# Plasmodium falciparum ALBA1 – DNA/RNA-binding protein ALBA1

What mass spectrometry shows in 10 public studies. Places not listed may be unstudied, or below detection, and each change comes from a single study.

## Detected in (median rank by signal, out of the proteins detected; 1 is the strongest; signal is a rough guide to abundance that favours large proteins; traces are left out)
- cultured cells — no. 10 of 3500 (3 studies, 10 to 62)
- gametocytes — no. 29 of 3300 (2 studies, 26 to 32)
- asexual blood stage (Plasmodium falciparum with Homo sapiens) — no. 56 of 5900 (1 study)
- ookinetes — no. 36 of 1400 (1 study)
- stage V gametocytes — no. 55 of 2300 (1 study)

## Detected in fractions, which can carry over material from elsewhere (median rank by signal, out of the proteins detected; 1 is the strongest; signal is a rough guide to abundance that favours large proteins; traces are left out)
- gametocytes, 45-60% sucrose fraction — no. 46 of 1700 (1 study)
- gametocytes, 25-35% sucrose fraction — no. 51 of 1600 (1 study)
- gametocytes, 35-45% sucrose fraction — no. 61 of 1700 (1 study)

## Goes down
- Plasmodium falciparum gametocytes in cultured human red blood cells | GD1 knockout vs wild type, day 5 | 1.6-fold (n=5)

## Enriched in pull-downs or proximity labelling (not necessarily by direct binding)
- GFP-trap pull-downs from nuclear extract of mixed-stage asexual Plasmodium falciparum 3D7 parasites | PHD2-GFP pull-down vs control beads | 2.7-fold (n=4)
- streptavidin pull-downs from Plasmodium falciparum PfPhIL1-BirA-GFP blood-stage parasites, biotinylated peptide eluate vs streptavidin pull-downs from Plasmodium falciparum 3D7 blood-stage parasites, biotinylated peptide eluate | PhIL1-BirA-GFP with biotin vs wild-type 3D7 with biotin | 5.4-fold (n=2)
- streptavidin pull-downs from Plasmodium falciparum NF54 gametocytes | Md1-TurboID with biotin vs untagged wild type | 14-fold (n=3)